**Bacillus subtilis racE Glutamate racemase 1**

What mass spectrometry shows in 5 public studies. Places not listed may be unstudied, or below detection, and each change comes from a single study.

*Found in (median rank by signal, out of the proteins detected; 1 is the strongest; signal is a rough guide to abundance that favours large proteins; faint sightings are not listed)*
• cultured cells; rank 530 of 1800 (4 studies, 460 to 1100)
• pellicle biofilm; rank 1400 of 2500 (1 study)

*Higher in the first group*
• Bacillus subtilis 168 cells grown in LB | ymcA deletion vs wild type, late exponential phase | 1.8-fold (n=4)

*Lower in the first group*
• Bacillus subtilis PY79 cells with stop codons in rsbRA and rsbS and deletion of other stressosome components | 3% ethanol (60 min) vs untreated, in rsbRA/rsbS stop-codon strain | 1.9-fold (n=3)
• pellicle biofilm of Bacillus subtilis NCIB 3610 | 20 h vs 8 h of biofilm growth | 2.5-fold (n=3)
• pellicle biofilm of Bacillus subtilis NCIB 3610 | 32 h vs 8 h of biofilm growth | 3.1-fold (n=3)